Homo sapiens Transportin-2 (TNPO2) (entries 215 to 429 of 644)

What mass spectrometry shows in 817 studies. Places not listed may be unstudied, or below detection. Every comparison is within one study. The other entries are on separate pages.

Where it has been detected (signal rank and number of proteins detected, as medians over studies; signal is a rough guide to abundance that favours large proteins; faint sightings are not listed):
- meibomian gland carcinoma cells — no. 1800 of 3800 (1 study)
- T-REx-293 cells — no. 2500 of 7100 (2 studies, 1600 to 3400)
- PC-3 and PC-3M cells — no. 1600 of 2600 (1 study)
- PL-21 cells — no. 2300 of 5700 (1 study)
- HFFF-TERT fibroblasts — no. 2500 of 6900 (2 studies, 2400 to 2600)
- HFFF-TERT fibroblasts (Homo sapiens with Vaccinia virus) — no. 2500 of 6900 (2 studies, 2500 to 2600)
- thyroid — no. 1400 of 2200 (1 study)
- BE(2)-C cells — no. 2200 of 5400 (2 studies, 2100 to 2400)
- subcutaneous adipose tissue — no. 1900 of 3900 (1 study)
- HCT116 cells — no. 2400 of 6000 (25 studies, middle half 1900 to 2800)
- HL-60 cells — no. 2300 of 5700 (3 studies, 1700 to 2600)
- KGN cells — no. 2000 of 4100 (3 studies, 1700 to 2400)
- lung — no. 2300 of 5800 (5 studies, 1300 to 3800)
- SK-MEL-28 cells — no. 3200 of 11000 (1 study)
- frontal cortex — no. 1900 of 3700 (3 studies, 1100 to 2700)
- SNU-C5 cells — no. 2700 of 8000 (1 study)
- MFM223 and MDA-MB-231 cells — no. 2600 of 6900 (1 study)
- K562 cells — no. 2400 of 6000 (22 studies, middle half 2100 to 2800)
- neuroepithelial stem cells — no. 1800 of 3200 (1 study)
- cervical squamous cell carcinoma cells — no. 2500 of 6300 (1 study)
- osteosarcoma cells — no. 2600 of 7100 (1 study)
- BLM cells — no. 2700 of 7700 (1 study)
- neurons — no. 2400 of 5800 (1 study)
- neural progenitor cells — no. 2500 of 6500 (4 studies, 990 to 3600)
- skin — no. 1900 of 3700 (7 studies, 1100 to 3000)
- patient-derived glioblastoma cells — no. 2000 of 4100 (1 study)
- HPAC cells — no. 2400 of 6100 (1 study)
- U-87 MG cells — no. 2700 of 7400 (3 studies, 1600 to 2900)
- TEX cells — no. 2600 of 6800 (1 study)
- high-grade glioma — no. 2100 of 4600 (1 study)
- Tig120 fibroblasts — no. 1900 of 3500 (1 study)
- induced pluripotent stem cells — no. 2800 of 7800 (13 studies, middle half 2300 to 3700)
- T47D cells — no. 2400 of 5600 (5 studies, 1000 to 3200)
- HT-1080 cells — no. 2900 of 8500 (2 studies, 2500 to 3300)
- epithelial cells — no. 1700 of 2900 (1 study)
- left ventricle — no. 2500 of 6100 (2 studies, 1700 to 3200)
- HEK293 Flp-In cells — no. 2900 of 8400 (1 study)
- MEG-01 cells — no. 2700 of 7300 (2 studies, 2400 to 3000)
- PLB-985 cells — no. 2400 of 5900 (1 study)
- MEL202 R625G-DEG cells — no. 2800 of 7900 (1 study)
- thymus — no. 1800 of 3100 (1 study)
- iPSC-derived retinal pigment epithelium — no. 2800 of 7600 (1 study)
- Kasumi-1 cells — no. 2500 of 5900 (1 study)
- UPMM3 cells — no. 1800 of 3200 (1 study)
- dorsolateral prefrontal cortex — no. 1700 of 2800 (1 study)
- granulosa cells — no. 2300 of 5200 (2 studies, 1400 to 3300)
- SCaBER cells — no. 2400 of 5400 (1 study)
- skin fibroblasts — no. 2100 of 4100 (5 studies, 1700 to 5600)
- HaCaT cells — no. 3000 of 8400 (3 studies, 980 to 3000)
- 92-1 cells — no. 1800 of 2900 (1 study)
- iPSC-derived myoblasts — no. 2400 of 5700 (1 study)
- KM12L4a cells — no. 2400 of 5600 (1 study)
- iPSC-derived cardiomyocytes — no. 2500 of 6100 (4 studies, 1600 to 3500)
- 451Lu cells — no. 2000 of 4000 (1 study)
- liver metastasis — no. 2700 of 7000 (1 study)
- THP-1 macrophages — no. 2400 of 5500 (4 studies, 1600 to 3200)
- HMC3 cells — no. 2900 of 8200 (1 study)
- NB4 cells — no. 2300 of 4900 (2 studies)
- HFF-1 cells — no. 2400 of 5400 (3 studies, 900 to 2800)
- urinary bladder — no. 2200 of 4600 (1 study)
- HBEC3-KT cells — no. 2200 of 4600 (1 study)
- pancreatic duct-like organoids — no. 2300 of 5200 (2 studies, 1900 to 2800)
- 2-cell embryo — no. 2600 of 6100 (1 study)
- SD-1 cells — no. 2500 of 5700 (1 study)
- CD8+ T cells — no. 1800 of 2900 (1 study)
- KBM-7 cells — no. 2900 of 7500 (1 study)
- pancreatic tumor — no. 3000 of 8200 (2 studies, 2500 to 3400)
- cardiac organoids — no. 2400 of 5200 (2 studies, 2000 to 2800)
- HEK293T cells — no. 2500 of 5800 (32 studies, middle half 1800 to 3200)
- H1299 cells — no. 2800 of 7300 (3 studies, 1700 to 3000)
- UT-7 cells — no. 2500 of 5900 (1 study)
- U1 cells (Homo sapiens with Human immunodeficiency virus 1) — no. 2700 of 6400 (1 study)
- SW620 cells — no. 2700 of 6800 (3 studies, 1900 to 3800)
- fibroblasts (Homo sapiens with Murine respirovirus) — no. 2900 of 7300 (1 study)
- mammary epithelial and breast cancer cell lines — no. 2200 of 4300 (1 study)
- UPMM2 cells — no. 1800 of 3000 (1 study)
- SW480 cells — no. 2800 of 6900 (7 studies, 1900 to 3700)
- tumor pericytes — no. 2500 of 5600 (1 study)
- SK-N-BE(2) cells — no. 2800 of 6600 (2 studies, 1400 to 4100)
- ML-2 cells — no. 2600 of 5800 (1 study)
- HEK293A cells — no. 2300 of 4400 (1 study)
- RKO cells — no. 2900 of 7000 (5 studies, 1100 to 3600)
- craniopharyngioma — no. 2100 of 3600 (1 study)
- fibroblasts — no. 2900 of 7300 (3 studies, 2400 to 3200)
- hCMEC/D3 cells — no. 2500 of 5500 (2 studies, 690 to 4400)
- prostate cancer cells — no. 3400 of 9600 (1 study)
- A-498 cells — no. 3000 of 7400 (1 study)
- LX-2 cells — no. 2900 of 7300 (2 studies, 2400 to 3500)
- A431/CCKBR cells — no. 2000 of 3500 (1 study)
- double-positive cells — no. 2600 of 5800 (1 study)
- mesenchymal stem cells — no. 2800 of 6300 (3 studies, 1900 to 3900)
- KARPAS-45 cells — no. 2000 of 3400 (1 study)
- frontal lobe — no. 1900 of 3000 (1 study)
- hTERT RPE-1 cells — no. 3100 of 7800 (2 studies, 2900 to 3200)
- Huh7 cells — no. 3000 of 7400 (8 studies, middle half 2700 to 3600)
- iPSC-derived microglia — no. 2800 of 6500 (3 studies, 1300 to 4400)
- Ramos cells — no. 2800 of 6600 (3 studies, 2700 to 2900)
- pancreatic cancer cells — no. 2900 of 7000 (2 studies, 2500 to 3400)
- LN-229 cells — no. 1900 of 2900 (1 study)
- pheochromocytoma cells — no. 2100 of 3600 (1 study)
- T cells — no. 2200 of 4100 (4 studies, 2000 to 3200)
- CD8+ T cell clones — no. 1900 of 2800 (1 study)
- bladder cancer cell lines — no. 2500 of 4900 (1 study)
- medulla oblongata — no. 1900 of 2900 (1 study)
- HepG2 cells — no. 2900 of 6700 (17 studies, middle half 2200 to 3600)
- chronic lymphocytic leukemia cells — no. 2100 of 3400 (2 studies, 1500 to 2600)
- RS4;11 cells — no. 2700 of 5800 (1 study)
- colorectal cancer organoids — no. 2800 of 6300 (2 studies, 2300 to 3400)
- SCC13 cells — no. 2400 of 4400 (1 study)
- ALL-SIL cells — no. 2100 of 3300 (1 study)
- SIG-M5 cells — no. 2800 of 5800 (1 study)
- THP-1 macrophages (Homo sapiens with Vaccinia virus) — no. 3100 of 7200 (1 study)
- platelets — no. 2100 of 3500 (3 studies, 1600 to 2300)
- SKM-1 cells — no. 2800 of 6000 (1 study)
- DLD-1 cells — no. 3400 of 8900 (3 studies, 980 to 4100)
- temporal artery — no. 2400 of 4200 (1 study)
- occipital artery — no. 2400 of 4200 (1 study)
- melanoma — no. 3200 of 7400 (2 studies, 2800 to 3500)
- QH cells — no. 2200 of 3500 (1 study)
- testis — no. 2800 of 5700 (1 study)
- KG-1 cells — no. 2900 of 6000 (1 study)
- DU145 cells — no. 2900 of 6200 (2 studies, 2700 to 3100)
- brown adipocytes — no. 2000 of 3100 (1 study)
- IMR-90 cells — no. 3200 of 7500 (1 study)
- breast — no. 3200 of 7300 (1 study)
- SKOV3-IP1 cells — no. 2900 of 6300 (1 study)
- AMO-1 cells — no. 2700 of 5300 (1 study)
- teratoma — no. 2200 of 3400 (1 study)
- NT2-D1 cells — no. 2600 of 4800 (1 study)
- U-937 cells — no. 3000 of 6400 (3 studies, 2600 to 3500)
- GAMG cells — no. 3100 of 7000 (2 studies, 2900 to 3300)
- peripheral blood leukemia cells — no. 2800 of 5600 (3 studies, 2600 to 2900)
- BT-549 cells — no. 2900 of 5900 (4 studies, 2300 to 3200)
- blood neutrophils — no. 2300 of 3900 (2 studies, 1700 to 2900)
- colon — no. 2500 of 4600 (2 studies, 1100 to 4000)
- HEK293T cells (Homo sapiens with Severe acute respiratory syndrome coronavirus 2) — no. 2700 of 5200 (1 study)
- mature monocyte-derived dendritic cells (Homo sapiens with human herpesvirus 2) — no. 2300 of 3800 (1 study)
- 293T cells — no. 2800 of 5400 (2 studies, 1900 to 3600)
- HEL cells — no. 2800 of 5500 (1 study)
- 1BR3-hTERT cells — no. 3200 of 7400 (1 study)
- Huh7 xenograft tumor (Homo sapiens with Mus musculus) — no. 2500 of 4400 (1 study)
- U2OS cells — no. 3000 of 6100 (10 studies, middle half 2400 to 3100)
- OCI-AML5 cells — no. 2900 of 5900 (1 study)
- peripheral blood mononuclear cells — no. 3000 of 6100 (4 studies, 2200 to 3800)
- Hep3B2.1-7 cells — no. 3100 of 6600 (1 study)
- MRC-5 cells — no. 2600 of 4700 (2 studies, 2200 to 3000)
- Caco-2 cells — no. 3000 of 6000 (4 studies, 2600 to 3900)
- glioblastoma stem cells — no. 2200 of 3400 (1 study)
- HFF-1 cells (Homo sapiens with Human betaherpesvirus 5) — no. 2700 of 5100 (1 study)
- intestinal organoid monolayers (Homo sapiens with microbial community) — no. 3100 of 6300 (1 study)
- ARPE-19 cells — no. 3500 of 8300 (1 study)
- peripheral blood AML blasts — no. 2900 of 5500 (1 study)
- MOLT-4 cells — no. 3000 of 6100 (1 study)
- hippocampus — no. 2700 of 4800 (3 studies, 2500 to 3300)
- A549-ACE2 cells — no. 2800 of 5100 (1 study)
- OE33 cells — no. 2900 of 5500 (1 study)
- HCT-15 cells — no. 2900 of 5400 (1 study)
- MOLT-16 cells — no. 2300 of 3400 (1 study)
- embryonic stem cells — no. 3500 of 8100 (4 studies, 2900 to 5000)
- brainstem — no. 2500 of 4000 (1 study)
- SK-MEL-239 cells — no. 2700 of 4700 (1 study)
- SW48 cells — no. 2300 of 3400 (1 study)
- bone marrow stromal stem cells — no. 2400 of 3700 (1 study)
- dermal fibroblasts — no. 3000 of 5700 (8 studies, middle half 2300 to 3100)
- hESC-derived organoids — no. 3300 of 7200 (1 study)
- LUHMES cells — no. 2700 of 4700 (2 studies, 2500 to 2900)
- A549-ACE2 cells (Homo sapiens with Severe acute respiratory syndrome coronavirus 2) — no. 2800 of 5200 (1 study)
- OCI-AML2 cells — no. 3100 of 6100 (1 study)
- HCCLM3 cells — no. 3000 of 5800 (1 study)
- Caco-2 cells (Homo sapiens with Severe acute respiratory syndrome coronavirus 2) — no. 3100 of 5900 (2 studies, 2800 to 3300)
- diffuse intrinsic pontine glioma cells — no. 2500 of 4100 (1 study)
- urothelial cells — no. 3500 of 7500 (1 study)
- HSB-2 cells — no. 2300 of 3300 (1 study)
- GP2d cells — no. 3200 of 6200 (1 study)
- MIA PaCa-2 cells — no. 3100 of 6100 (7 studies, 2100 to 5800)
- MM6 cells — no. 3100 of 5900 (1 study)
- SNU-423 cells — no. 3300 of 6600 (1 study)
- HEL92.1.7 cells — no. 3100 of 5800 (1 study)
- dermal microvascular endothelial cells — no. 3300 of 6700 (2 studies, 1800 to 4800)
- LM3 cells — no. 2900 of 5300 (1 study)
- CD34+ bone marrow cells — no. 2600 of 4100 (1 study)
- jejunal enteroids — no. 3300 of 6700 (1 study)
- U251 cells — no. 3300 of 6600 (2 studies, 2000 to 4600)
- pancreatic islets — no. 3400 of 6900 (1 study)
- TT cells — no. 3700 of 8100 (1 study)
- kidney tubular epithelial cells — no. 3900 of 9200 (1 study)
- SK-N-BE(2)-C cells — no. 2800 of 4700 (1 study)
- urothelial cells (Homo sapiens with BK polyomavirus) — no. 3600 of 7500 (1 study)
- OKF6/TERT1 cells — no. 2700 of 4100 (1 study)
- A549 cells — no. 3600 of 7400 (13 studies, middle half 2400 to 4200)
- OCI-Ly1 cells — no. 3700 of 7900 (1 study)
- CD8+ CAR-T cells — no. 3300 of 6400 (1 study)
- kidney tubulointerstitium — no. 3400 of 6800 (1 study)
- cultured adipocytes — no. 3200 of 6000 (1 study)
- MUTZ-3 cells — no. 2700 of 4200 (1 study)
- Huh7 cells (Homo sapiens with MERS coronavirus) — no. 3500 of 6900 (1 study)
- interventricular septum — no. 3100 of 5400 (1 study)
- SiHa cells (Homo sapiens with Human papillomavirus type 16) — no. 2600 of 3900 (1 study)
- CCRF-CEM cells — no. 2500 of 3600 (1 study)
- 293T cells (Homo sapiens with Severe acute respiratory syndrome coronavirus 2) — no. 3700 of 7600 (1 study)
- renal proximal tubular epithelial cells (Homo sapiens with BK polyomavirus) — no. 3700 of 7500 (1 study)
- HaCaT cells (Homo sapiens with Human alphaherpesvirus 1) — no. 3200 of 5800 (1 study)
- QBI-293 cells — no. 3500 of 7000 (1 study)
- limbal epithelial stem cells — no. 2700 of 4100 (1 study)
- kidney cortex — no. 3300 of 6200 (1 study)
- A431 cells — no. 3800 of 8000 (2 studies, 2800 to 4800)
- renal proximal tubular epithelial cells — no. 3700 of 7500 (1 study)
- bone marrow plasma cells — no. 3300 of 5900 (1 study)
- RPTEC/TERT1 cells — no. 2700 of 4000 (1 study)
- ovarian clear cell carcinoma cells — no. 3400 of 6100 (1 study)
- liver — no. 3000 of 5000 (6 studies, 2400 to 4000)
- hepatic stellate cells — no. 3400 of 6400 (1 study)
- THP-1 cells — no. 3400 of 6100 (7 studies, 1600 to 4800)
- Mono-Mac-6 cells — no. 3300 of 6000 (1 study)
- stem cell-derived cerebral organoids — no. 3200 of 5600 (1 study)